Title: Gja1 (Gap junction alpha-1 protein) in Rattus norvegicus [P08050]

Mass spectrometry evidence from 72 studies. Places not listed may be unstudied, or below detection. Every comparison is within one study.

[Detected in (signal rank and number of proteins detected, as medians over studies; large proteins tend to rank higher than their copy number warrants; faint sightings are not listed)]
- cerebellar white matter  rank 130 of 4900 (1 study)
- cerebellum molecular layer  rank 260 of 5100 (1 study)
- medial amygdala  rank 300 of 4500 (1 study)
- brain  rank 320 of 3100 (8 studies, middle half 260 to 800)
- hippocampus  rank 390 of 4200 (10 studies, middle half 340 to 690)
- neocortex  rank 340 of 3300 (1 study)
- spinal cord  rank 450 of 5500 (4 studies, 170 to 780)
- cerebral cortex  rank 380 of 3900 (1 study)
- heart ventricle  rank 300 of 2100 (1 study)
- nucleus accumbens  rank 560 of 5900 (2 studies, 470 to 650)
- lateral septum  rank 490 of 3800 (1 study)
- left ventricle  rank 670 of 5400 (1 study)
- spinal dorsal horn  rank 380 of 1700 (1 study)
- right atrium  rank 730 of 5700 (1 study)
- trigeminal ganglion  rank 680 of 4800 (1 study)
- left atrium  rank 750 of 5600 (1 study)
- right ventricle  rank 610 of 3200 (2 studies, 510 to 710)
- ependymal cells  rank 370 of 1100 (1 study)
- medial prefrontal cortex  rank 810 of 4500 (1 study)
- neurointermediate lobe of pituitary  rank 1400 of 7000 (1 study)
- frontal cortex  rank 1400 of 5800 (2 studies, 1100 to 1700)
- heart  rank 860 of 2100 (13 studies, middle half 570 to 1200)
- biotube graft  rank 780 of 1600 (1 study)
- bone marrow mesenchymal stromal cells  rank 1700 of 7300 (1 study)
- heart left ventricle  rank 1200 of 3400 (3 studies, 490 to 1300)
- atrial cardiomyocytes  rank 1400 of 4400 (1 study)
- heart primordium  rank 1900 of 7200 (1 study)
- cardiomyocytes  rank 1600 of 4700 (2 studies, 1100 to 2000)
- spleen  rank 1200 of 2600 (1 study)
- testis  rank 1500 of 2900 (2 studies, 1500 to 1600)
- cortical neurons  rank 2700 of 4700 (1 study)
- glomerulus  rank 4000 of 6200 (1 study)
- primitive heart tube  rank 4800 of 7100 (1 study)

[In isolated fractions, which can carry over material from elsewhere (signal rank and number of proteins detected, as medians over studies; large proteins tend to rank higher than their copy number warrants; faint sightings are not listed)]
- striatum, membranes  rank 160 of 2400 (1 study)
- forebrain, postsynaptic density lattice  rank 91 of 360 (1 study)
- hippocampus, synaptosomes  rank 240 of 2100 (1 study)
- prefrontal cortex, synaptosomes  rank 230 of 1800 (1 study)
- hippocampus, synaptoneurosomes  rank 370 of 3800 (1 study)
- frontal cortex, synaptosomes  rank 640 of 6700 (1 study)
- right ventricle, mitochondria  rank 420 of 2500 (1 study)
- spermatids, manchette  rank 430 of 1700 (1 study)
- L6 myoblasts, membranes  rank 1200 of 6200 (1 study)

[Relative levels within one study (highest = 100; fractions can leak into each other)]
- brain 100, heart 73, spleen 9, testis 6, down to lung 3
- tumor cell spheroids 100, microvascular fragment spheroids 37, angiotumoroids 26

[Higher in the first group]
- right brain hemisphere of postnatal day 7 Wistar rat pups; hypoxia-ischemia with placebo vs sham surgery: 3.3× (n=12)
- hippocampus of 8.5-month-old male rats; NHE6 knockout vs wild type: 1.4× (n=7)

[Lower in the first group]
- angiotumoroids of primary rat breast tumor cells co-cultured with adipose-derived microvascular fragments in low-attachment culture vs spheroids of primary rat breast tumor cells grown in low-attachment culture; angiotumoroid (tumor cells plus microvascular fragments) vs tumor cell spheroid: 3.9× (n=4)
- membrane-enriched fraction of rat L6 myoblast cell line differentiated into myotubes; 3 days of differentiation vs undifferentiated myoblasts: 1.3× (n=3)
- neonatal rat ventricular myocytes in culture; Tbx18 transduction vs GFP transduction: 2.1× (n=5)

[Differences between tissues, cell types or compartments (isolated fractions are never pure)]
- Rattus norvegicus brain; synaptic vesicle fraction vs synaptosome fraction: 10× lower (n=3)
- Rattus norvegicus; brain vs liver: quantified only in brain (n=3)
- Rattus norvegicus; liver vs brain: 44× lower (n=8, technical repeats)
- Rattus norvegicus; skeletal muscle vs heart: quantified only in heart (n=8, technical repeats)
- Rattus norvegicus; testis vs liver, both fresh frozen: 2.7× higher (n=4)

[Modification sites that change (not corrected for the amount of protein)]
- S364 phosphorylation (P08050): differentiated rat L6 myotubes; hyperosmotic stress vs untreated: 1.9× lower (n=3)